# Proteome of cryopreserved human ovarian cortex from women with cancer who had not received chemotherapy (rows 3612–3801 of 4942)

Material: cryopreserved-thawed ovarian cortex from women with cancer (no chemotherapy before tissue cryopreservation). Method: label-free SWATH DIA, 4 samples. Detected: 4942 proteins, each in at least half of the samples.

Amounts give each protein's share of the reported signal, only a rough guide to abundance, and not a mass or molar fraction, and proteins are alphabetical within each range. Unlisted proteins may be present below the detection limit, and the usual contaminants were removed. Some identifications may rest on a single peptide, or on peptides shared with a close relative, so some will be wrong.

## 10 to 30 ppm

| symbol | protein name |
| --- | --- |
| A0A087WTM1 |  |
| ABRAXAS1 | BRCA1-A complex subunit Abraxas 1 |
| ACBD3 | Golgi resident protein GCP60 |
| ACYP1 | Acylphosphatase |
| ADAM10 | Disintegrin and metalloproteinase domain-containing protein 10 |
| ADAM17 | Disintegrin and metalloproteinase domain-containing protein 17 |
| AGFG1 | Arf-GAP domain and FG repeat-containing protein 1 |
| AKT2 | RAC-beta serine/threonine-protein kinase |
| ANKRD17 | Ankyrin repeat domain-containing protein 17 |
| APAF1 | Apoptotic protease-activating factor 1 |
| ARFGAP3 | ADP-ribosylation factor GTPase-activating protein 3 |
| ARHGEF12 | Rho guanine nucleotide exchange factor 12 |
| ARID2 | AT-rich interactive domain-containing protein 2 |
| ARID4B | AT-rich interactive domain-containing protein 4B |
| ASAP1 | Arf-GAP with SH3 domain, ANK repeat and PH domain-containing protein 1 |
| ATL2 | Atlastin-2 |
| ATM | Serine-protein kinase ATM |
| ATP6V1C1 | V-type proton ATPase subunit C 1 |
| ATP6V1H | V-type proton ATPase subunit H |
| BAG5 | BAG family molecular chaperone regulator 5 |
| BOLA2-SMG1P6 | BOLA2-SMG1P6 readthrough |
| BPGM | Bisphosphoglycerate mutase |
| BPHL | Serine hydrolase BPHL |
| BRD3 | Bromodomain-containing protein 3 |
| CBR4 | 3-oxoacyl-[acyl-carrier-protein] reductase |
| CBX6 | Chromobox protein homolog 6 |
| CCNK | Cyclin-K |
| CCNYL1 | Cyclin-Y-like protein 1 |
| CDK5RAP2 | CDK5 regulatory subunit-associated protein 2 |
| CENPB | Major centromere autoantigen B |
| CENPC | Centromere protein C |
| CHD1 | Chromodomain-helicase-DNA-binding protein 1 |
| CHORDC1 | Cysteine and histidine-rich domain-containing protein 1 |
| CLCC1 | Chloride channel CLIC-like protein 1 |
| CLIP1 | CAP-Gly domain-containing linker protein 1 |
| CLPTM1L | Lipid scramblase CLPTM1L |
| COMMD3-BMI1 | COMMD3-BMI1 readthrough |
| COMMD8 | COMM domain-containing protein 8 |
| CTCF | Transcriptional repressor CTCF |
| CTDSPL2 | CTD small phosphatase-like protein 2 |
| CWC22 | Pre-mRNA-splicing factor CWC22 homolog |
| DARS2 | Aspartate--tRNA ligase, mitochondrial |
| DDX41 | Probable ATP-dependent RNA helicase DDX41 |
| DHX38 | Pre-mRNA-splicing factor ATP-dependent RNA helicase PRP16 |
| DNAJC17 | DnaJ homolog subfamily C member 17 |
| DYNLT1 | Dynein light chain Tctex-type 1 |
| EHBP1 | EH domain-binding protein 1 |
| EIF2B5 | Translation initiation factor eIF2B subunit epsilon |
| ELP2 | Elongator complex protein 2 |
| EMP3 | Epithelial membrane protein 3 |
| ENOSF1 | Mitochondrial enolase superfamily member 1 |
| EPPK1 | Epiplakin |
| EXOSC10 | Exosome complex component 10 |
| EXOSC3 | Exosome complex component RRP40 |
| EXOSC4 | Exosome complex component RRP41 |
| EXOSC9 | Exosome complex component RRP45 |
| EXT2 | Exostosin-2 |
| FBXO17 | F-box only protein 17 |
| FGFR1OP2 | FGFR1 oncogene partner 2 |
| FHIP2A | FHF complex subunit HOOK interacting protein 2A |
| FIBP | Acidic fibroblast growth factor intracellular-binding protein |
| FKBP11 | Peptidyl-prolyl cis-trans isomerase FKBP11 |
| FNBP1 | Formin-binding protein 1 |
| FNTA | Protein farnesyltransferase/geranylgeranyltransferase type-1 subunit alpha |
| GBF1 | Golgi-specific brefeldin A-resistance guanine nucleotide exchange factor 1 |
| GET1 | Guided entry of tail-anchored proteins factor 1 |
| GLA | Alpha-galactosidase A |
| GLOD4 | Glyoxalase domain-containing protein 4 |
| GLT8D1 | Glycosyltransferase 8 domain-containing protein 1 |
| GOLGA4 | Golgin subfamily A member 4 |
| GRIPAP1 | GRIP1-associated protein 1 |
| GTF3C3 | General transcription factor 3C polypeptide 3 |
| H9KV28 |  |
| HDAC3 | Histone deacetylase 3 |
| HSF1 | Heat shock factor protein 1 |
| IFI35 | Interferon-induced 35 kDa protein |
| IFIT1 | Antiviral innate immune response effector IFIT1 |
| IWS1 | Protein IWS1 homolog |
| JAK1 | Tyrosine-protein kinase JAK1 |
| KBTBD11 | Kelch repeat and BTB domain-containing protein 11 |
| KGD4 | Alpha-ketoglutarate dehydrogenase component 4 |
| KPNA3 | Importin subunit alpha-4 |
| LGALS8 | Galectin-8 |
| LIMCH1 | LIM and calponin homology domains-containing protein 1 |
| LRBA | Lipopolysaccharide-responsive and beige-like anchor protein |
| LRRC41 | Leucine-rich repeat-containing protein 41 |
| LTBP3 | Latent-transforming growth factor beta-binding protein 3 |
| MAK16 | Protein MAK16 homolog |
| MAP2K3 | Dual specificity mitogen-activated protein kinase kinase 3 |
| MCC | Colorectal mutant cancer protein |
| MCM2 | DNA replication licensing factor MCM2 |
| METTL14 | N(6)-adenosine-methyltransferase non-catalytic subunit METTL14 |
| MLLT1 | Protein ENL |
| MOB2 | MOB kinase activator 2 |
| MON2 | Protein MON2 homolog |
| MORF4L1 | Mortality factor 4-like protein 1 |
| MPV17 | Mitochondrial inner membrane protein Mpv17 |
| MRPL3 | Large ribosomal subunit protein uL3m |
| MRPL4 | Large ribosomal subunit protein uL4m |
| MRPS16 | Small ribosomal subunit protein bS16m |
| MRPS18B | Small ribosomal subunit protein mS40 |
| NCK2 | Cytoplasmic protein NCK2 |
| NHERF1 | Na(+)/H(+) exchange regulatory cofactor NHE-RF1 |
| NHERF2 | Na(+)/H(+) exchange regulatory cofactor NHE-RF2 |
| NOC3L | Nucleolar complex protein 3 homolog |
| NOP2 | 28S rRNA (cytosine(4447)-C(5))-methyltransferase |
| OSBPL1A | Oxysterol-binding protein-related protein 1 |
| OSBPL3 | Oxysterol-binding protein-related protein 3 |
| PAPOLA | Poly(A) polymerase alpha |
| PDRG1 | p53 and DNA damage-regulated protein 1 |
| PDXDC1 | Pyridoxal-dependent decarboxylase domain-containing protein 1 |
| PHAX | Phosphorylated adapter RNA export protein |
| PIP4K2B | Phosphatidylinositol 5-phosphate 4-kinase type-2 beta |
| PIP5K1A | Phosphatidylinositol 4-phosphate 5-kinase type-1 alpha |
| PLXNA1 | Plexin-A1 |
| POLR1D | DNA-directed RNA polymerases I and III subunit RPAC2 |
| POLR1E | DNA-directed RNA polymerase I subunit RPA49 |
| PREPL | Prolyl endopeptidase-like |
| PSMB10 | Proteasome subunit beta type-10 |
| PTPN9 | Tyrosine-protein phosphatase non-receptor type 9 |
| PVR | Poliovirus receptor |
| PYURF | Protein preY, mitochondrial |
| QSOX1 | Sulfhydryl oxidase 1 |
| RABEP1 | Rab GTPase-binding effector protein 1 |
| RABEPK | Rab9 effector protein with kelch motifs |
| RABL2A | Rab-like protein 2A |
| RBM15 | RNA-binding protein 15 |
| RBM15B | Putative RNA-binding protein 15B |
| RBM28 | RNA-binding protein 28 |
| REEP6 | Receptor expression-enhancing protein 6 |
| RNF213 | E3 ubiquitin-protein ligase RNF213 |
| RRP9 | U3 small nucleolar RNA-interacting protein 2 |
| RSRC2 | Arginine/serine-rich coiled-coil protein 2 |
| SAP30BP | SAP30-binding protein |
| SCAMP1 | Secretory carrier-associated membrane protein 1 |
| SDCBP | Syndecan binding protein (Syntenin), isoform CRA_a |
| SDHC | Succinate dehydrogenase cytochrome b560 subunit, mitochondrial |
| SERPINB9 | Serpin B9 |
| SETD1A | Histone-lysine N-methyltransferase SETD1A |
| SH3BP4 | SH3 domain-binding protein 4 |
| SIRT5 | NAD-dependent protein deacylase sirtuin-5, mitochondrial |
| SLC16A1 | Monocarboxylate transporter 1 |
| SLMAP | Sarcolemmal membrane-associated protein |
| SMUG1 | Single-strand selective monofunctional uracil DNA glycosylase |
| SMYD5 | Protein-lysine N-trimethyltransferase SMYD5 |
| SNAPIN | SNARE-associated protein Snapin |
| SNX15 | Sorting nexin-15 |
| SRPK1 | SRSF protein kinase 1 |
| STARD10 | START domain-containing protein 10 |
| STK38 | Serine/threonine-protein kinase 38 |
| SUGP1 | SURP and G-patch domain-containing protein 1 |
| SUPV3L1 | ATP-dependent RNA helicase SUPV3L1, mitochondrial |
| SYNM | Synemin |
| TAB1 | TGF-beta-activated kinase 1 and MAP3K7-binding protein 1 |
| TAF5 | Transcription initiation factor TFIID subunit 5 |
| TAMM41 | Phosphatidate cytidylyltransferase, mitochondrial |
| TAP1 | Antigen peptide transporter 1 |
| TBL3 | Transducin beta-like protein 3 |
| TES | Testin |
| TEX10 | Testis-expressed protein 10 |
| TFIP11 | Tuftelin-interacting protein 11 |
| TGFBR1 | TGF-beta receptor type-1 |
| THAP11 | THAP domain-containing protein 11 |
| TLE5 | TLE family member 5 |
| TMEM256 | Transmembrane protein 256 |
| TMEM68 | DGAT1/2-independent enzyme synthesizing storage lipids |
| TMEM97 | Sigma intracellular receptor 2 |
| TOR1A | Torsin-1A |
| TRMT6 | tRNA (adenine(58)-N(1))-methyltransferase non-catalytic subunit TRM6 |
| TTC9C | Tetratricopeptide repeat protein 9C |
| UBE2D1 | Ubiquitin-conjugating enzyme E2 D1 |
| UBXN4 | UBX domain-containing protein 4 |
| UQCR11 | Cytochrome b-c1 complex subunit 10 |
| URI1 | Unconventional prefoldin RPB5 interactor 1 |
| USF1 | Upstream stimulatory factor 1 |
| VIPAS39 | Spermatogenesis-defective protein 39 homolog |
| VLDLR | Very low-density lipoprotein receptor |
| VPS33B | Vacuolar protein sorting-associated protein 33B |
| VRK1 | Serine/threonine-protein kinase VRK1 |
| WASHC2A | WASH complex subunit 2A |
| WDR36 | WD repeat-containing protein 36 |
| WDR6 | tRNA (34-2'-O)-methyltransferase regulator WDR6 |
| WDR70 | WD repeat-containing protein 70 |
| WNT5A | Protein Wnt-5a |
| XRN1 | 5'-3' exoribonuclease 1 |
| YJU2 | Splicing factor YJU2 |
| YTHDF2 | YTH domain-containing family protein 2 |
| ZCCHC3 | Zinc finger CCHC domain-containing protein 3 |
| ZMYND8 | MYND-type zinc finger-containing chromatin reader ZMYND8 |
| ZNF280C | Zinc finger protein 280C |